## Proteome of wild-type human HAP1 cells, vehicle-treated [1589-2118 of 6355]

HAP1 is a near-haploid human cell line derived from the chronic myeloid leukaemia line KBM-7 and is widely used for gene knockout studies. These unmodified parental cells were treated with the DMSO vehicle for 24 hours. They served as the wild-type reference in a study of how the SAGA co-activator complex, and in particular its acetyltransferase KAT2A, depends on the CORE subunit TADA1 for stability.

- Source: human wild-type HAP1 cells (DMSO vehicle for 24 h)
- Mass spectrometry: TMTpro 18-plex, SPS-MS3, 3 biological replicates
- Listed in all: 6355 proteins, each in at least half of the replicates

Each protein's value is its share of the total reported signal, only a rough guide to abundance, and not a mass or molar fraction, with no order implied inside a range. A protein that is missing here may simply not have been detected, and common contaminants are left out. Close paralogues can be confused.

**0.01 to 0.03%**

| gene | name |
| --- | --- |
| AAGAB | Alpha- and gamma-adaptin-binding protein p34 |
| AAMP | Angio-associated migratory cell protein |
| AARSD1 | Alanyl-tRNA editing protein Aarsd1 |
| AATF | Protein AATF |
| ABCB7 | Iron-sulfur clusters transporter ABCB7, mitochondrial |
| ABCF3 | ATP-binding cassette sub-family F member 3 |
| ACAA1 | 3-ketoacyl-CoA thiolase, peroxisomal |
| ACADM | Medium-chain specific acyl-CoA dehydrogenase, mitochondrial |
| ACADVL | Very long-chain specific acyl-CoA dehydrogenase, mitochondrial |
| ACSL4 | Long-chain-fatty-acid--CoA ligase 4 |
| ACTR1A | Alpha-centractin |
| ACTR2 | Actin-related protein 2 |
| ADD1 | Alpha-adducin |
| ADD2 | Beta-adducin |
| ADI1 | Acireductone dioxygenase |
| AGFG1 | Arf-GAP domain and FG repeat-containing protein 1 |
| AIP | AH receptor-interacting protein |
| AK4 | Adenylate kinase 4, mitochondrial |
| AKAP1 | A-kinase anchor protein 1, mitochondrial |
| AKR7A2 | Aflatoxin B1 aldehyde reductase member 2 |
| ALDH1A2 | Retinal dehydrogenase 2 |
| ANKRD17 | Ankyrin repeat domain-containing protein 17 |
| ANXA4 | Annexin A4 |
| AP1M1 | AP-1 complex subunit mu-1 |
| AP3M1 | AP-3 complex subunit mu-1 |
| ARHGAP17 | Rho GTPase-activating protein 17 |
| ARHGEF2 | Rho guanine nucleotide exchange factor 2 |
| ARIH1 | E3 ubiquitin-protein ligase ARIH1 |
| ARMC1 | Armadillo repeat-containing protein 1 |
| ARPC1A | Actin-related protein 2/3 complex subunit 1A |
| ARPC3 | Actin-related protein 2/3 complex subunit 3 |
| ARPC4 | Actin-related protein 2/3 complex subunit 4 |
| ARPC5 | Actin-related protein 2/3 complex subunit 5 |
| ASMTL | Probable bifunctional dTTP/UTP pyrophosphatase/methyltransferase protein |
| ASPH | Aspartyl/asparaginyl beta-hydroxylase |
| ASS1 | Argininosuccinate synthase |
| ATAD3B | ATPase family AAA domain-containing protein 3B |
| ATF7IP | Activating transcription factor 7-interacting protein 1 |
| ATL3 | Atlastin-3 |
| ATP11C | Phospholipid-transporting ATPase IG |
| ATP1B3 | Sodium/potassium-transporting ATPase subunit beta-3 |
| ATP5IF1 | ATPase inhibitor, mitochondrial |
| ATP5MG | ATP synthase F(0) complex subunit g, mitochondrial |
| ATP6V1E1 | V-type proton ATPase subunit E 1 |
| ATP6V1H | V-type proton ATPase subunit H |
| BAZ2A | Bromodomain adjacent to zinc finger domain protein 2A |
| BPNT1 | 3'(2'),5'-bisphosphate nucleotidase 1 |
| BRD2 | Bromodomain-containing protein 2 |
| BRD3 | Bromodomain-containing protein 3 |
| BUD31 | Protein BUD31 homolog |
| BYSL | Bystin |
| CA2 | Carbonic anhydrase 2 |
| CAB39 | Calcium-binding protein 39 |
| CAPZA1 | F-actin-capping protein subunit alpha-1 |
| CCDC25 | Coiled-coil domain-containing protein 25 |
| CCDC6 | Coiled-coil domain-containing protein 6 |
| CCNA2 | Cyclin-A2 |
| CCNB1 | G2/mitotic-specific cyclin-B1 |
| CCNT1 | Cyclin-T1 |
| CDC20 | Cell division cycle protein 20 homolog |
| CDC23 | Cell division cycle protein 23 homolog |
| CDC42BPB | Serine/threonine-protein kinase MRCK beta |
| CDCA2 | Cell division cycle-associated protein 2 |
| CDH2 | Cadherin-2 |
| CDK2 | Cyclin-dependent kinase 2 |
| CDK4 | Cyclin-dependent kinase 4 |
| CDK5 | Cyclin-dependent kinase 5 |
| CDK5RAP3 | CDK5 regulatory subunit-associated protein 3 |
| CDK6 | Cyclin-dependent kinase 6 |
| CDK9 | Cyclin-dependent kinase 9 |
| CFDP1 | Craniofacial development protein 1 |
| CHD7 | Chromodomain-helicase-DNA-binding protein 7 |
| CHLSN | Protein cholesin |
| CHMP1A | Charged multivesicular body protein 1a |
| CHMP4B | Charged multivesicular body protein 4b |
| CIT | Citron Rho-interacting kinase |
| CKAP2 | Cytoskeleton-associated protein 2 |
| CKMT1A | Creatine kinase U-type, mitochondrial |
| CLASP2 | CLIP-associating protein 2 |
| CLINT1 | Clathrin interactor 1 |
| CLPB | Mitochondrial disaggregase |
| CLPP | ATP-dependent Clp protease proteolytic subunit, mitochondrial |
| CLTA | Clathrin light chain A |
| CMSS1 | Protein CMSS1 |
| CNBP | CCHC-type zinc finger nucleic acid binding protein |
| CNOT9 | CCR4-NOT transcription complex subunit 9 |
| COIL | Coilin |
| COPG2 | Coatomer subunit gamma-2 |
| CORO1B | Coronin-1B |
| CRK | Adapter molecule crk |
| CRNKL1 | Crooked neck-like protein 1 |
| CSNK1A1 | Casein kinase I isoform alpha |
| CSTF2 | Cleavage stimulation factor subunit 2 |
| CTDSPL2 | CTD small phosphatase-like protein 2 |
| CTSC | Dipeptidyl peptidase 1 |
| CUL5 | Cullin-5 |
| CYP51A1 | Lanosterol 14-alpha demethylase |
| CYRIB | CYFIP-related Rac1 interactor B |
| DBNL | Drebrin-like protein |
| DBT | Lipoamide acyltransferase component of branched-chain alpha-keto acid dehydrogenase complex, mitochondrial |
| DCAF7 | DDB1- and CUL4-associated factor 7 |
| DCLK1 | Serine/threonine-protein kinase DCLK1 |
| DCXR | L-xylulose reductase |
| DDI2 | Protein DDI1 homolog 2 |
| DDT/DDTL | D-dopachrome decarboxylase |
| DDX31 | ATP-dependent DNA helicase DDX31 |
| DDX49 | Probable ATP-dependent RNA helicase DDX49 |
| DDX50 | ATP-dependent RNA helicase DDX50 |
| DDX51 | ATP-dependent RNA helicase DDX51 |
| DDX56 | Probable ATP-dependent RNA helicase DDX56 |
| DECR1 | 2,4-dienoyl-CoA reductase [(3E)-enoyl-CoA-producing], mitochondrial |
| DENR | Density-regulated protein |
| DERA | Deoxyribose-phosphate aldolase |
| DHCR7 | 7-dehydrocholesterol reductase |
| DHX38 | Pre-mRNA-splicing factor ATP-dependent RNA helicase PRP16 |
| DHX57 | Putative ATP-dependent RNA helicase DHX57 |
| DHX8 | ATP-dependent RNA helicase DHX8 |
| DICER1 | Endoribonuclease Dicer |
| DIMT1 | Dimethyladenosine transferase |
| DIP2B | Disco-interacting protein 2 homolog B |
| DNAJC10 | DnaJ homolog subfamily C member 10 |
| DNAJC19 | Mitochondrial import inner membrane translocase subunit TIM14 |
| DOCK7 | Dedicator of cytokinesis protein 7 |
| DPF2 | Zinc finger protein ubi-d4 |
| DPH5 | Diphthine methyl ester synthase |
| DRG2 | Developmentally-regulated GTP-binding protein 2 |
| DTYMK | Thymidylate kinase |
| DUSP9 | Dual specificity protein phosphatase 9 |
| DYNC2H1 | Cytoplasmic dynein 2 heavy chain 1 |
| ECI1 | Enoyl-CoA delta isomerase 1, mitochondrial |
| ECI2 | Enoyl-CoA delta isomerase 2 |
| ECT2 | Protein ECT2 |
| EED | Polycomb protein EED |
| EEF1E1 | Eukaryotic translation elongation factor 1 epsilon-1 |
| EHD1 | EH domain-containing protein 1 |
| EIF2AK4 | eIF-2-alpha kinase GCN2 |
| EIF2B2 | Translation initiation factor eIF2B subunit beta |
| EIF2B5 | Translation initiation factor eIF2B subunit epsilon |
| EIF2D | Eukaryotic translation initiation factor 2D |
| EIF4H | Eukaryotic translation initiation factor 4H |
| ELOC | Elongin-C |
| EMC8 | ER membrane protein complex subunit 8 |
| EPS15 | Epidermal growth factor receptor substrate 15 |
| ERH | Enhancer of rudimentary homolog |
| ERO1A | ERO1-like protein alpha |
| ERP44 | Endoplasmic reticulum resident protein 44 |
| EXOC1 | Exocyst complex component 1 |
| EXOC5 | Exocyst complex component 5 |
| EXOC6 | Exocyst complex component 6 |
| EXOSC8 | Exosome complex component RRP43 |
| FAF2 | FAS-associated factor 2 |
| FAHD1 | Oxaloacetate tautomerase FAHD1, mitochondrial |
| FAM114A2 | Protein FAM114A2 |
| FAM83D | Protein FAM83D |
| FAM98A | Protein FAM98A |
| FAR1 | Fatty acyl-CoA reductase 1 |
| FASTKD5 | FAST kinase domain-containing protein 5, mitochondrial |
| FAU | Ubiquitin-like FUBI-ribosomal protein eS30 fusion protein |
| FHL1 | Four and a half LIM domains protein 1 |
| FIP1L1 | Pre-mRNA 3'-end-processing factor FIP1 |
| FKBP10 | Peptidyl-prolyl cis-trans isomerase FKBP10 |
| FKBP8 | Peptidyl-prolyl cis-trans isomerase FKBP8 |
| FN3K | Fructosamine-3-kinase |
| FNTA | Protein farnesyltransferase/geranylgeranyltransferase type-1 subunit alpha |
| FOXK1 | Forkhead box protein K1 |
| FRYL | Protein furry homolog-like |
| FTH1 | Ferritin heavy chain |
| FXR2 | RNA-binding protein FXR2 |
| GAK | Cyclin-G-associated kinase |
| GAR1 | H/ACA ribonucleoprotein complex subunit 1 |
| GATAD2B | Transcriptional repressor p66-beta |
| GCC2 | GRIP and coiled-coil domain-containing protein 2 |
| GCLC | Glutamate--cysteine ligase catalytic subunit |
| GFM2 | Ribosome-releasing factor 2, mitochondrial |
| GGCT | Gamma-glutamylcyclotransferase |
| GLUD1 | Glutamate dehydrogenase 1, mitochondrial |
| GMDS | GDP-mannose 4,6 dehydratase |
| GNAS | Guanine nucleotide-binding protein G(s) subunit alpha isoforms short |
| GNB1 | Guanine nucleotide-binding protein G(I)/G(S)/G(T) subunit beta-1 |
| GNPDA1 | Glucosamine-6-phosphate deaminase 1 |
| GORASP2 | Golgi reassembly-stacking protein 2 |
| GPATCH4 | G patch domain-containing protein 4 |
| GPATCH8 | G patch domain-containing protein 8 |
| GPHN | Gephyrin |
| GPS1 | COP9 signalosome complex subunit 1 |
| GPX4 | Phospholipid hydroperoxide glutathione peroxidase GPX4 |
| GRB2 | Growth factor receptor-bound protein 2 |
| GRK2 | Beta-adrenergic receptor kinase 1 |
| GRWD1 | Glutamate-rich WD repeat-containing protein 1 |
| GTF3C2 | General transcription factor 3C polypeptide 2 |
| GTF3C5 | General transcription factor 3C polypeptide 5 |
| GYG1 | Glycogenin-1 |
| GYS1 | Glycogen [starch] synthase, muscle |
| H2AX | Histone H2AX |
| HACD2 | Very-long-chain (3R)-3-hydroxyacyl-CoA dehydratase 2 |
| HACD3 | Very-long-chain (3R)-3-hydroxyacyl-CoA dehydratase 3 |
| HEXA | Beta-hexosaminidase subunit alpha |
| HEXB | Beta-hexosaminidase subunit beta |
| HIP1R | Huntingtin-interacting protein 1-related protein |
| HM13 | Signal peptide peptidase |
| HMGN1 | Non-histone chromosomal protein HMG-14 |
| HMGN4 | High mobility group nucleosome-binding domain-containing protein 4 |
| HSPA6/HSPA7 | Heat shock 70 kDa protein 6 |
| HSPBP1 | Hsp70-binding protein 1 |
| IDH2 | Isocitrate dehydrogenase [NADP], mitochondrial |
| ILK | Scaffold protein ILK |
| ILKAP | Integrin-linked kinase-associated serine/threonine phosphatase 2C |
| ILVBL | 2-hydroxyacyl-CoA lyase 2 |
| INTS1 | Integrator complex subunit 1 |
| INTS13 | Integrator complex subunit 13 |
| INTS9 | Integrator complex subunit 9 |
| IPO8 | Importin-8 |
| IQGAP3 | Ras GTPase-activating-like protein IQGAP3 |
| ISOC1 | Isochorismatase domain-containing protein 1 |
| IST1 | IST1 homolog |
| ITCH | E3 ubiquitin-protein ligase Itchy homolog |
| ITPR3 | Inositol 1,4,5-trisphosphate-gated calcium channel ITPR3 |
| ITSN1 | Intersectin-1 |
| IVD | Isovaleryl-CoA dehydrogenase, mitochondrial |
| IWS1 | Protein IWS1 homolog |
| KAT8 | Histone acetyltransferase KAT8 |
| KIF2A | Kinesin-like protein KIF2A |
| KNL1 | Outer kinetochore KNL1 complex subunit KNL1 |
| KRR1 | KRR1 small subunit processome component homolog |
| L1RE1 | LINE-1 retrotransposable element ORF1 protein |
| LACTB2 | Endoribonuclease LACTB2 |
| LARP7 | La-related protein 7 |
| LBR | Delta(14)-sterol reductase LBR |
| LCLAT1 | Lysocardiolipin acyltransferase 1 |
| LEMD3 | Inner nuclear membrane protein Man1 |
| LIMA1 | LIM domain and actin-binding protein 1 |
| LIMS1 | LIM and senescent cell antigen-like-containing domain protein 1 |
| LRSAM1 | E3 ubiquitin-protein ligase LRSAM1 |
| LSM12 | Protein LSM12 |
| LYPLA1 | Acyl-protein thioesterase 1 |
| LYPLA2 | Acyl-protein thioesterase 2 |
| MAIP1 | m-AAA protease-interacting protein 1, mitochondrial |
| MAP2K1 | Dual specificity mitogen-activated protein kinase kinase 1 |
| MAP7D1 | MAP7 domain-containing protein 1 |
| MBD3 | Methyl-CpG-binding domain protein 3 |
| MBNL1/MBNL2 | Muscleblind-like protein 1 |
| MCM3AP | Germinal-center associated nuclear protein |
| MED1 | Mediator of RNA polymerase II transcription subunit 1 |
| MED24 | Mediator of RNA polymerase II transcription subunit 24 |
| MEMO1 | Protein MEMO1 |
| MESD | LRP chaperone MESD |
| METAP2 | Methionine aminopeptidase 2 |
| METTL16 | RNA N(6)-adenosine-methyltransferase METTL16 |
| MIX23 | Protein MIX23 |
| MLEC | Malectin |
| MON2 | Protein MON2 homolog |
| MPRIP | Myosin phosphatase Rho-interacting protein |
| MRI1 | Methylthioribose-1-phosphate isomerase |
| MRPL1 | Large ribosomal subunit protein uL1m |
| MRPL11 | Large ribosomal subunit protein uL11m |
| MRPL12 | Large ribosomal subunit protein bL12m |
| MRPL39 | Large ribosomal subunit protein mL39 |
| MRPS35 | Small ribosomal subunit protein mS35 |
| MRPS5 | Small ribosomal subunit protein uS5m |
| MTA3 | Metastasis-associated protein MTA3 |
| MTPN | Myotrophin |
| MVD | Diphosphomevalonate decarboxylase |
| MYDGF | Myeloid-derived growth factor |
| MYG1 | MYG1 exonuclease |
| MYO1E | Unconventional myosin-Ie |
| MYO5A | Unconventional myosin-Va |
| NANS | N-acetylneuraminate-9-phosphate synthase |
| NAXE | NAD(P)H-hydrate epimerase |
| NCLN | BOS complex subunit NCLN |
| NDC1 | Nucleoporin NDC1 |
| NDUFA5 | NADH dehydrogenase [ubiquinone] 1 alpha subcomplex subunit 5 |
| NDUFA6 | NADH dehydrogenase [ubiquinone] 1 alpha subcomplex subunit 6 |
| NDUFA8 | NADH dehydrogenase [ubiquinone] 1 alpha subcomplex subunit 8 |
| NDUFAB1 | Acyl carrier protein, mitochondrial |
| NDUFAF2 | NADH dehydrogenase [ubiquinone] 1 alpha subcomplex assembly factor 2 |
| NDUFB10 | NADH dehydrogenase [ubiquinone] 1 beta subcomplex subunit 10 |
| NDUFV1 | NADH dehydrogenase [ubiquinone] flavoprotein 1, mitochondrial |
| NDUFV2 | NADH dehydrogenase [ubiquinone] flavoprotein 2, mitochondrial |
| NEK9 | Serine/threonine-protein kinase Nek9 |
| NELFB | Negative elongation factor B |
| NELFCD | Negative elongation factor C/D |
| NEMF | Ribosome quality control complex subunit NEMF |
| NF1 | Neurofibromin |
| NFKB2 | Nuclear factor NF-kappa-B p100 subunit |
| NHERF1 | Na(+)/H(+) exchange regulatory cofactor NHE-RF1 |
| NHP2 | H/ACA ribonucleoprotein complex subunit 2 |
| NIPSNAP1 | Protein NipSnap homolog 1 |
| NLE1 | Notchless protein homolog 1 |
| NOB1 | RNA-binding protein NOB1 |
| NOL10 | Nucleolar protein 10 |
| NOL7 | U3 small nucleolar RNA-associated protein NOL7 |
| NOL9 | Polynucleotide 5'-hydroxyl-kinase NOL9 |
| NOSIP | Nitric oxide synthase-interacting protein |
| NPC2 | NPC intracellular cholesterol transporter 2 |
| NSA2 | Ribosome biogenesis protein NSA2 homolog |
| NUCB1 | Nucleobindin-1 |
| NUDCD3 | NudC domain-containing protein 3 |
| NUF2 | Kinetochore protein Nuf2 |
| NUP58 | Nucleoporin p58/p45 |
| NUP62 | Nuclear pore glycoprotein p62 |
| NUSAP1 | Nucleolar and spindle-associated protein 1 |
| ORC5 | Origin recognition complex subunit 5 |
| OSBPL8 | Oxysterol-binding protein-related protein 8 |
| OTUB1 | Ubiquitin thioesterase OTUB1 |
| PABPN1 | Polyadenylate-binding protein 2 |
| PALS2 | Protein PALS2 |
| PBDC1 | Protein PBDC1 |
| PCYOX1 | Prenylcysteine oxidase 1 |
| PDE12 | 2',5'-phosphodiesterase 12 |
| PDHX | Pyruvate dehydrogenase protein X component, mitochondrial |
| PDXDC1 | Pyridoxal-dependent decarboxylase domain-containing protein 1 |
| PEG10 | Retrotransposon-derived protein PEG10 |
| PFDN1 | Prefoldin subunit 1 |
| PGAM5 | Serine/threonine-protein phosphatase PGAM5, mitochondrial |
| PGLS | 6-phosphogluconolactonase |
| PGM3 | Phosphoacetylglucosamine mutase |
| PGRMC1 | Membrane-associated progesterone receptor component 1 |
| PHKA1 | Phosphorylase b kinase regulatory subunit alpha, skeletal muscle isoform |
| PHKB | Phosphorylase b kinase regulatory subunit beta |
| PIK3C2A | Phosphatidylinositol 4-phosphate 3-kinase C2 domain-containing subunit alpha |
| PIK3R4 | Phosphoinositide 3-kinase regulatory subunit 4 |
| PIN1 | Peptidyl-prolyl cis-trans isomerase NIMA-interacting 1 |
| PINX1 | PIN2/TERF1-interacting telomerase inhibitor 1 |
| PIR | Pirin |
| PITRM1 | Presequence protease, mitochondrial |
| PKN1 | Serine/threonine-protein kinase N1 |
| PLA2G4A | Cytosolic phospholipase A2 |
| PLOD3 | Multifunctional procollagen lysine hydroxylase and glycosyltransferase LH3 |
| PLPBP | Pyridoxal phosphate homeostasis protein |
| PMM2 | Phosphomannomutase 2 |
| PMS1 | PMS1 protein homolog 1 |
| PNO1 | RNA-binding protein PNO1 |
| POFUT1 | GDP-fucose protein O-fucosyltransferase 1 |
| POLD3 | DNA polymerase delta subunit 3 |
| POLE2 | DNA polymerase epsilon subunit 2 |
| POLR1C | DNA-directed RNA polymerases I and III subunit RPAC1 |
| POLR1E | DNA-directed RNA polymerase I subunit RPA49 |
| POLR1G | DNA-directed RNA polymerase I subunit RPA34 |
| POLR2C | DNA-directed RNA polymerase II subunit RPB3 |
| POLRMT | DNA-directed RNA polymerase, mitochondrial |
| PPIE | Peptidyl-prolyl cis-trans isomerase E |
| PPIL4 | Peptidyl-prolyl cis-trans isomerase-like 4 |
| PPIP5K2 | Inositol hexakisphosphate and diphosphoinositol-pentakisphosphate kinase 2 |
| PPP1R7 | Protein phosphatase 1 regulatory subunit 7 |
| PPP1R8 | Nuclear inhibitor of protein phosphatase 1 |
| PPP2R2A | Serine/threonine-protein phosphatase 2A 55 kDa regulatory subunit B alpha isoform |
| PPP2R5E | Serine/threonine-protein phosphatase 2A 56 kDa regulatory subunit epsilon isoform |
| PPP4C | Serine/threonine-protein phosphatase 4 catalytic subunit |
| PPP4R2 | Serine/threonine-protein phosphatase 4 regulatory subunit 2 |
| PRCC | Proline-rich protein PRCC |
| PREPL | Prolyl endopeptidase-like |
| PRIM1 | DNA primase small subunit |
| PRPF38B | Pre-mRNA-splicing factor 38B |
| PRPSAP2 | Phosphoribosyl pyrophosphate synthase-associated protein 2 |
| PSMB1 | Proteasome subunit beta type-1 |
| PSMB4 | Proteasome subunit beta type-4 |
| PSMB6 | Proteasome subunit beta type-6 |
| PSMD8 | 26S proteasome non-ATPase regulatory subunit 8 |
| PSMD9 | 26S proteasome non-ATPase regulatory subunit 9 |
| PSME3IP1 | PSME3-interacting protein |
| PSPH | Phosphoserine phosphatase |
| PTGFRN | Prostaglandin F2 receptor negative regulator |
| PTK2 | Focal adhesion kinase 1 |
| PTK7 | Inactive tyrosine-protein kinase 7 |
| PTPN13 | Tyrosine-protein phosphatase non-receptor type 13 |
| PTPN23 | Tyrosine-protein phosphatase non-receptor type 23 |
| PTPRF | Receptor-type tyrosine-protein phosphatase F |
| QDPR | Dihydropteridine reductase |
| QRICH1 | Transcriptional regulator QRICH1 |
| RAB35 | Ras-related protein Rab-35 |
| RAB5C | Ras-related protein Rab-5C |
| RABGAP1 | Rab GTPase-activating protein 1 |
| RABL6 | Rab-like protein 6 |
| RAD23A | UV excision repair protein RAD23 homolog A |
| RALA | Ras-related protein Ral-A |
| RANBP3 | Ran-binding protein 3 |
| RBBP4 | Histone-binding protein RBBP4 |
| RBBP5 | Retinoblastoma-binding protein 5 |
| RBM12B | RNA-binding protein 12B |
| RBM34 | RNA-binding protein 34 |
| RBM6 | RNA-binding protein 6 |
| RCL1 | RNA 3'-terminal phosphate cyclase-like protein |
| REXO4 | RNA exonuclease 4 |
| RFC2 | Replication factor C subunit 2 |
| RHEB | GTP-binding protein Rheb |
| RHOT2 | Mitochondrial Rho GTPase 2 |
| RIDA | 2-iminobutanoate/2-iminopropanoate deaminase |
| RIOX2 | Ribosomal oxygenase 2 |
| RMDN1 | Regulator of microtubule dynamics protein 1 |
| RPF2 | Ribosome production factor 2 homolog |
| RPIA | Ribose-5-phosphate isomerase |
| RPL22 | Large ribosomal subunit protein eL22 |
| RPRD1A | Regulation of nuclear pre-mRNA domain-containing protein 1A |
| RPUSD2 | Pseudouridylate synthase RPUSD2 |
| RRP15 | RRP15-like protein |
| RRP8 | Ribosomal RNA-processing protein 8 |
| RSU1 | Ras suppressor protein 1 |
| RTCA | RNA 3'-terminal phosphate cyclase |
| RTF2 | Replication termination factor 2 |
| SAAL1 | Protein SAAL1 |
| SAR1A | Small COPII coat GTPase SAR1A |
| SCAF1 | Splicing factor, arginine/serine-rich 19 |
| SCAF11 | Protein SCAF11 |
| SCAF8 | SR-related and CTD-associated factor 8 |
| SCLY | Selenocysteine lyase |
| SDF4 | 45 kDa calcium-binding protein |
| SEC13 | Protein SEC13 homolog |
| SEC23B | Protein transport protein Sec23B |
| SEC24A | Protein transport protein Sec24A |
| SEC24B | Protein transport protein Sec24B |
| SETD3 | Actin-histidine N-methyltransferase |
| SFN | 14-3-3 protein sigma |
| SFSWAP | Splicing factor, suppressor of white-apricot homolog |
| SFXN1 | Sideroflexin-1 |
| SHMT1 | Serine hydroxymethyltransferase, cytosolic |
| SLC1A5 | Neutral amino acid transporter B(0) |
| SLC25A12 | Electrogenic aspartate/glutamate antiporter SLC25A12, mitochondrial |
| SLC25A24 | Mitochondrial adenyl nucleotide antiporter SLC25A24 |
| SLC25A5 | ADP/ATP translocase 2 |
| SLC27A2 | Long-chain fatty acid transport protein 2 |
| SLC4A7 | Sodium bicarbonate cotransporter 3 |
| SLC7A5 | Large neutral amino acids transporter small subunit 1 |
| SLIRP | SRA stem-loop-interacting RNA-binding protein, mitochondrial |
| SMAD4 | Mothers against decapentaplegic homolog 4 |
| SMAP | Small acidic protein |
| SMARCC2 | SWI/SNF complex subunit SMARCC2 |
| SMARCD1 | SWI/SNF-related matrix-associated actin-dependent regulator of chromatin subfamily D member 1 |
| SMNDC1 | Survival of motor neuron-related-splicing factor 30 |
| SMPD4 | Sphingomyelin phosphodiesterase 4 |
| SNAP23 | Synaptosomal-associated protein 23 |
| SNCA | Alpha-synuclein |
| SNRPA | U1 small nuclear ribonucleoprotein A |
| SNRPE | Small nuclear ribonucleoprotein E |
| SNRPGP15/SNRPG | Putative small nuclear ribonucleoprotein G-like protein 15 |
| SOD2 | Superoxide dismutase [Mn], mitochondrial |
| SOX2 | Transcription factor SOX-2 |
| SRBD1 | S1 RNA-binding domain-containing protein 1 |
| SREK1 | Splicing regulatory glutamine/lysine-rich protein 1 |
| SRSF3 | Serine/arginine-rich splicing factor 3 |
| SRSF6 | Serine/arginine-rich splicing factor 6 |
| STAG1 | Cohesin subunit SA-1 |
| STAU2 | Double-stranded RNA-binding protein Staufen homolog 2 |
| STOM | Stomatin |
| STOML2 | Stomatin-like protein 2, mitochondrial |
| STUB1 | E3 ubiquitin-protein ligase CHIP |
| SUPV3L1 | ATP-dependent RNA helicase SUPV3L1, mitochondrial |
| TAF15 | TATA-binding protein-associated factor 2N |
| TATDN1 | Deoxyribonuclease TATDN1 |
| TBC1D15 | TBC1 domain family member 15 |
| TBC1D4 | TBC1 domain family member 4 |
| TBCA | Tubulin-specific chaperone A |
| TBCB | Tubulin-folding cofactor B |
| TBL2 | Transducin beta-like protein 2 |
| TECR | Very-long-chain enoyl-CoA reductase |
| TELO2 | Telomere length regulation protein TEL2 homolog |
| TFG | Protein TFG |
| THADA | tRNA (32-2'-O)-methyltransferase regulator THADA |
| THYN1 | Thymocyte nuclear protein 1 |
| TIAL1 | Nucleolysin TIAR |
| TIMELESS | Protein timeless homolog |
| TIMM13 | Mitochondrial import inner membrane translocase subunit Tim13 |
| TIMM21 | Mitochondrial import inner membrane translocase subunit Tim21 |
| TM9SF2 | Transmembrane 9 superfamily member 2 |
| TMA7 | Translation machinery-associated protein 7 |
| TMEM214 | Transmembrane protein 214 |
| TMEM33 | Transmembrane protein 33 |
| TOMM22 | Mitochondrial import receptor subunit TOM22 homolog |
| TONSL | Tonsoku-like protein |
| TOPBP1 | DNA topoisomerase 2-binding protein 1 |
| TOR1AIP1 | Torsin-1A-interacting protein 1 |
| TP53 | Cellular tumor antigen p53 |
| TPD52L2 | Tumor protein D54 |
| TPM3 | Tropomyosin alpha-3 chain |
| TPM4 | Tropomyosin alpha-4 chain |
| TRA2B | Transformer-2 protein homolog beta |
| TRAPPC4 | Trafficking protein particle complex subunit 4 |
| TRIM24 | Transcription intermediary factor 1-alpha |
| TRIP10 | Cdc42-interacting protein 4 |
| TRIR | Telomerase RNA component interacting RNase |
| TRMT5 | tRNA (guanine(37)-N(1))-methyltransferase |
| TRMT6 | tRNA (adenine(58)-N(1))-methyltransferase non-catalytic subunit TRM6 |
| TSG101 | Tumor susceptibility gene 101 protein |
| TSN | Translin |
| TTC27 | Tetratricopeptide repeat protein 27 |
| TTC4 | Tetratricopeptide repeat protein 4 |
| TUBGCP3 | Gamma-tubulin complex component 3 |
| TXLNG | Gamma-taxilin |
| TXNDC12 | Thioredoxin domain-containing protein 12 |
| TXNDC9 | Thioredoxin domain-containing protein 9 |
| TXNL4A | Thioredoxin-like protein 4A |
| UAP1L1 | UDP-N-acetylhexosamine pyrophosphorylase-like protein 1 |
| UBA5 | Ubiquitin-like modifier-activating enzyme 5 |
| UBE4A | Ubiquitin conjugation factor E4 A |
| UBE4B | Ubiquitin conjugation factor E4 B |
| UBLCP1 | Ubiquitin-like domain-containing CTD phosphatase 1 |
| UBXN7 | UBX domain-containing protein 7 |
| UPF2 | Regulator of nonsense transcripts 2 |
| UPF3B | Regulator of nonsense transcripts 3B |
| UQCRC1 | Cytochrome b-c1 complex subunit 1, mitochondrial |
| URB2 | Unhealthy ribosome biogenesis protein 2 homolog |
| USP13 | Ubiquitin carboxyl-terminal hydrolase 13 |
| UTP11 | Probable U3 small nucleolar RNA-associated protein 11 |
| UTP25 | U3 small nucleolar RNA-associated protein 25 homolog |
| VPS26A | Vacuolar protein sorting-associated protein 26A |
| VPS4A | Vacuolar protein sorting-associated protein 4A |
| VPS53 | Vacuolar protein sorting-associated protein 53 homolog |
| WASH2P/WASHC1/WASH3P/… | WAS protein family homolog 2 |
| WASL | Actin nucleation-promoting factor WASL |
| WDR11 | WD repeat-containing protein 11 |
| WDR18 | WD repeat-containing protein 18 |
| WDR33 | pre-mRNA 3' end processing protein WDR33 |
| WDR5 | WD repeat-containing protein 5 |
| WDR6 | tRNA (34-2'-O)-methyltransferase regulator WDR6 |
| WDR70 | WD repeat-containing protein 70 |
| WDR74 | WD repeat-containing protein 74 |
| WDR77 | Methylosome protein WDR77 |
| WDR82 | WD repeat-containing protein 82 |
| WNK1 | Serine/threonine-protein kinase WNK1 |
| XRCC1 | DNA repair protein XRCC1 |
| YTHDF2 | YTH domain-containing family protein 2 |
| YTHDF3 | YTH domain-containing family protein 3 |
| YWHAB | 14-3-3 protein beta/alpha |
| YY1 | Transcriptional repressor protein YY1 |
| ZC3H13 | Zinc finger CCCH domain-containing protein 13 |
| ZC3H14 | Zinc finger CCCH domain-containing protein 14 |
| ZMYND8 | MYND-type zinc finger-containing chromatin reader ZMYND8 |
| ZNF462 | Zinc finger protein 462 |
| ZPR1 | Zinc finger protein ZPR1 |
| ZWILCH | Protein zwilch homolog |
| ZYX | Zyxin |